peptidylprolyl isomerase (FKBP4), Equus caballus

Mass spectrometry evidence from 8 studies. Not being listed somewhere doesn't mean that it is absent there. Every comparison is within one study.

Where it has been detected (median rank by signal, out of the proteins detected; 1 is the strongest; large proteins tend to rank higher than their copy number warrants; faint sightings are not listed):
* endometrium [no. 210 of 2000 (1 study)]
* uterine fluid [no. 110 of 360 (1 study)]
* yolk sac fluid [no. 240 of 660 (1 study)]
* myofibroblasts [no. 610 of 3200 (1 study)]
* right atrium [no. 1100 of 3900 (2 studies, 980 to 1300)]
* superficial digital flexor tendon [no. 1300 of 4600 (1 study)]
* left ventricle [no. 1200 of 3600 (2 studies, 1000 to 1300)]
* right ventricle [no. 1300 of 4600 (1 study)]
* left atrium [no. 1300 of 3100 (3 studies, 1000 to 1300)]
* articular cartilage [no. 1300 of 3000 (1 study)]
* common digital extensor tendon [no. 1500 of 3800 (1 study)]
* deep digital flexor tendon [no. 1600 of 3900 (1 study)]